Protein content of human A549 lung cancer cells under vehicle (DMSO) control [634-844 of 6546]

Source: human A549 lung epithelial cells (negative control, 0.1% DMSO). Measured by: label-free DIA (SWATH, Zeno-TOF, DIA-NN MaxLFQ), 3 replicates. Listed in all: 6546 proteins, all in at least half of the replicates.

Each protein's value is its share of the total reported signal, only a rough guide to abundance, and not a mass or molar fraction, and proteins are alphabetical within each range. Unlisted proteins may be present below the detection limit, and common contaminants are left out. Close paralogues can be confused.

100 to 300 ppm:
ATP-binding cassette sub-family B member 6 (ABCB6); Actin-binding LIM protein 1 (ABLIM1); 3-ketoacyl-CoA thiolase, peroxisomal (ACAA1); Very long-chain specific acyl-CoA dehydrogenase, mitochondrial (ACADVL); Apoptotic chromatin condensation inducer in the nucleus (ACIN1); Acyl-coenzyme A thioesterase 2, mitochondrial (ACOT2); Cytosolic acyl coenzyme A thioester hydrolase (ACOT7); Beta-actin-like protein 2 (ACTBL2); Alpha-centractin (ACTR1A); Actin-related protein 2 (ACTR2); Aminoacyl tRNA synthase complex-interacting multifunctional protein 1 (AIMP1); Aminoacyl tRNA synthase complex-interacting multifunctional protein 2 (AIMP2); GTP:AMP phosphotransferase AK3, mitochondrial (AK3).
AP-2 complex subunit beta (AP2B1); AP-2 complex subunit mu (AP2M1); AP-2 complex subunit sigma (AP2S1); Apoptosis inhibitor 5 (API5); ADP-ribosylation factor-like protein 3 (ARL3); Actin-related protein 2/3 complex subunit 1B (ARPC1B); Actin-related protein 2/3 complex subunit 3 (ARPC3); ATP synthase F(0) complex subunit f, mitochondrial (ATP5MF); V-type proton ATPase catalytic subunit A (ATP6V1A); Bleomycin hydrolase (BLMH); Transcription factor BTF3 (BTF3); eIF5-mimic protein 2 (BZW1); Complement C3 (C3).
Calmodulin-1 (CALM1/CALM2/CALM3); Calpain-1 catalytic subunit (CAPN1); F-actin-capping protein subunit alpha-1 (CAPZA1); Caveolae-associated protein 1 (CAVIN1); Hsp90 co-chaperone Cdc37 (CDC37); Serine/threonine-protein kinase MRCK alpha (CDC42BPA); Cadherin-1 (CDH1); MICOS complex subunit MIC19 (CHCHD3); Cysteine and histidine-rich domain-containing protein 1 (CHORDC1); CDGSH iron-sulfur domain-containing protein 2 (CISD2); UMP-CMP kinase (CMPK1); Cytosolic non-specific dipeptidase (CNDP2); COMM domain-containing protein 4 (COMMD4).
Coatomer subunit gamma-1 (COPG1); Coatomer subunit zeta-1 (COPZ1); Cold shock domain-containing protein E1 (CSDE1); Cysteine and glycine-rich protein 1 (CSRP1); Catenin delta-1 (CTNND1); Cathepsin B (CTSB); Dipeptidyl peptidase 1 (CTSC); Cytochrome b5 (CYB5A); NADH-cytochrome b5 reductase 3 (CYB5R3); Dynactin subunit 2 (DCTN2); DNA damage-binding protein 1 (DDB1); Probable ATP-dependent RNA helicase DDX23 (DDX23); Probable ATP-dependent RNA helicase DDX6 (DDX6).
2,4-dienoyl-CoA reductase [(3E)-enoyl-CoA-producing], mitochondrial (DECR1); 7-dehydrocholesterol reductase (DHCR7); Dihydrolipoyllysine-residue acetyltransferase component of pyruvate dehydrogenase complex, mitochondrial (DLAT); Dihydrolipoyl dehydrogenase, mitochondrial (DLD); Elongation factor 1-beta (EEF1B2); Eukaryotic translation initiation factor 3 subunit H (EIF3H); Eukaryotic translation initiation factor 3 subunit L (EIF3L); Eukaryotic translation initiation factor 4 gamma 2 (EIF4G2); Eukaryotic translation initiation factor 5B (EIF5B); ELAV-like protein 1 (ELAVL1); Elongin-C (ELOC); Endoplasmic reticulum-Golgi intermediate compartment protein 1 (ERGIC1); ERO1-like protein alpha (ERO1A).
S-formylglutathione hydrolase (ESD); Acyl-CoA 6-desaturase (FADS2); Fucose-1-phosphate guanylyltransferase (FPGT); Ferritin heavy chain (FTH1); GA-binding protein alpha chain (GABPA); Glycine--tRNA ligase (GARS1); Trifunctional purine biosynthetic protein adenosine-3 (GART); ATPase GET3 (GET3); Glutamine--fructose-6-phosphate aminotransferase [isomerizing] 1 (GFPT1); Glutathione hydrolase 1 proenzyme (GGT1); Guanine nucleotide-binding protein G(s) subunit alpha isoforms XLas (GNAS); Guanine nucleotide-binding protein G(I)/G(S)/G(T) subunit beta-1 (GNB1); Glucosamine-6-phosphate deaminase 1 (GNPDA1).
N-acetylglucosamine-6-sulfatase (GNS); Glyoxylate reductase/hydroxypyruvate reductase (GRHPR); Eukaryotic peptide chain release factor GTP-binding subunit ERF3A (GSPT1); Eukaryotic peptide chain release factor GTP-binding subunit ERF3B (GSPT2); Histidine--tRNA ligase, cytoplasmic (HARS1); Vigilin (HDLBP); Hexokinase HKDC1 (HKDC1); High mobility group protein B1 (HMGB1); Heterogeneous nuclear ribonucleoprotein H3 (HNRNPH3); Heterochromatin protein 1-binding protein 3 (HP1BP3); Very-long-chain 3-oxoacyl-CoA reductase (HSD17B12); Peroxisomal multifunctional enzyme type 2 (HSD17B4); Heat shock protein 105 kDa (HSPH1).
Protein HTATIP2 (HTATIP2); Isocitrate dehydrogenase [NAD] subunit alpha, mitochondrial (IDH3A); Insulin-like growth factor 2 mRNA-binding protein 1 (IGF2BP1); Phosphatidylinositide phosphatase SAC2 (INPP5F); Importin-5 (IPO5); Far upstream element-binding protein 2 (KHSRP); Importin subunit alpha-1 (KPNA2); Keratin, type I cytoskeletal 19 (KRT19); Endoribonuclease LACTB2 (LACTB2); Leucine--tRNA ligase, cytoplasmic (LARS1); Galectin-3 (LGALS3); Protein ERGIC-53 (LMAN1); LIM and cysteine-rich domains protein 1 (LMCD1).
Lamin-B2 (LMNB2); Tyrosine-protein kinase Lyn (LYN); Protein mago nashi homolog (MAGOH/MAGOHB); Microtubule-associated protein 1B (MAP1B); DNA replication licensing factor MCM2 (MCM2); DNA replication licensing factor MCM3 (MCM3); DNA replication licensing factor MCM4 (MCM4); [F-actin]-monooxygenase MICAL2 (MICAL2); E3 ubiquitin-protein ligase Midline-1 (MID1); Mitochondrial carrier homolog 2 (MTCH2); Myeloid-derived growth factor (MYDGF); Unconventional myosin-Ib (MYO1B); Myoferlin (MYOF).
Nuclear receptor coactivator 5 (NCOA5); NADH dehydrogenase [ubiquinone] 1 alpha subcomplex subunit 13 (NDUFA13); NF-kappa-B-repressing factor (NKRF); 28S rRNA (cytosine(4447)-C(5))-methyltransferase (NOP2); Nucleolar protein 56 (NOP56); NSFL1 cofactor p47 (NSFL1C); ADP-sugar pyrophosphatase (NUDT5); UDP-N-acetylglucosamine--peptide N-acetylglucosaminyltransferase 110 kDa subunit (OGT); Protein PALS2 (PALS2); Protein-L-isoaspartate(D-aspartate) O-methyltransferase (PCMT1); Xaa-Pro dipeptidase (PEPD); Phosphoglycerate kinase 2 (PGK2); 5'-3' exonuclease PLD3 (PLD3).
Procollagen-lysine,2-oxoglutarate 5-dioxygenase 1 (PLOD1); Purine nucleoside phosphorylase (PNP); Inorganic pyrophosphatase 2, mitochondrial (PPA2); Protein phosphatase 1G (PPM1G); Serine/threonine-protein phosphatase 2A 65 kDa regulatory subunit A alpha isoform (PPP2R1A); Endothelial protein C receptor (PROCR); Pre-mRNA-processing factor 19 (PRPF19); 26S proteasome regulatory subunit 6B (PSMC4); 26S proteasome regulatory subunit 10B (PSMC6); 26S proteasome non-ATPase regulatory subunit 11 (PSMD11); 26S proteasome non-ATPase regulatory subunit 12 (PSMD12); 26S proteasome non-ATPase regulatory subunit 3 (PSMD3); 26S proteasome non-ATPase regulatory subunit 4 (PSMD4).
26S proteasome non-ATPase regulatory subunit 7 (PSMD7); Proteasome activator complex subunit 2 (PSME2); Phosphoserine phosphatase (PSPH); Poly(U)-binding-splicing factor PUF60 (PUF60); Glycogen phosphorylase, liver form (PYGL); RNA-binding protein Raly (RALY); RNA-binding protein 10 (RBM10); RNA-binding protein 39 (RBM39); ATP-dependent DNA helicase Q1 (RECQL); Ribulose-phosphate 3-epimerase (RPE); Large ribosomal subunit protein eL34 (RPL34); Small ribosomal subunit protein eS10 (RPS10); Small ribosomal subunit protein uS19 (RPS15).
Ribosome-binding protein 1 (RRBP1); Ribonucleoside-diphosphate reductase large subunit (RRM1); RNA transcription, translation and transport factor protein (RTRAF); Scaffold attachment factor B2 (SAFB2); Ribosome maturation protein SBDS (SBDS); Sterol carrier protein 2 (SCP2); SCY1-like protein 2 (SCYL2); Syndecan-1 (SDC1); Succinate dehydrogenase [ubiquinone] flavoprotein subunit, mitochondrial (SDHA); Succinate dehydrogenase [ubiquinone] iron-sulfur subunit, mitochondrial (SDHB); Septin-11 (SEPTIN11); Serpin B6 (SERPINB6); Splicing factor 3B subunit 1 (SF3B1).
Superkiller complex protein 3 (SKIC3); Mitochondrial 2-oxoglutarate/malate carrier protein (SLC25A11); Mitochondrial adenyl nucleotide antiporter SLC25A24 (SLC25A24); Solute carrier family 2, facilitated glucose transporter member 1 (SLC2A1); Structural maintenance of chromosomes protein 3 (SMC3); U1 small nuclear ribonucleoprotein A (SNRPA); Small nuclear ribonucleoprotein Sm D3 (SNRPD3); Superoxide dismutase [Mn], mitochondrial (SOD2); Sepiapterin reductase (SPR); Sulfide:quinone oxidoreductase, mitochondrial (SQOR); Proto-oncogene tyrosine-protein kinase Src (SRC); Serine/arginine-rich splicing factor 4 (SRSF4); FACT complex subunit SSRP1 (SSRP1).
Signal transducer and activator of transcription 1-alpha/beta (STAT1); Stomatin-like protein 2, mitochondrial (STOML2); Succinate--CoA ligase [ADP/GDP-forming] subunit alpha, mitochondrial (SUCLG1); Sulfotransferase 1A3 (SULT1A3/SULT1A4); Synaptophysin-like protein 1 (SYPL1); TAR DNA-binding protein 43 (TARDBP); TBC1 domain family member 15 (TBC1D15); Transcription elongation factor A protein 1 (TCEA1); Transmembrane 9 superfamily member 3 (TM9SF3); Transmembrane emp24 domain-containing protein 7 (TMED7); Voltage-gated monoatomic cation channel TMEM109 (TMEM109); Transmembrane protein 205 (TMEM205); Sigma intracellular receptor 2 (TMEM97).
Thioredoxin-related transmembrane protein 1 (TMX1); DNA topoisomerase 2-beta (TOP2B); Tropomyosin alpha-4 chain (TPM4); Transformer-2 protein homolog beta (TRA2B); Thiosulfate sulfurtransferase (TST); Terminal uridylyltransferase 4 (TUT4); Twinfilin-1 (TWF1); Ubiquitin-conjugating enzyme E2 variant 1 (UBE2V1); Ubiquitin-fold modifier 1 (UFM1); Cytochrome b-c1 complex subunit 2, mitochondrial (UQCRC2); Cytochrome b-c1 complex subunit 8 (UQCRQ); Ubiquitin carboxyl-terminal hydrolase 14 (USP14); Tyrosine--tRNA ligase, cytoplasmic (YARS1).
Y-box-binding protein 1 (YBX1); Zinc finger RNA-binding protein (ZFR); BUB3-interacting and GLEBS motif-containing protein ZNF207 (ZNF207).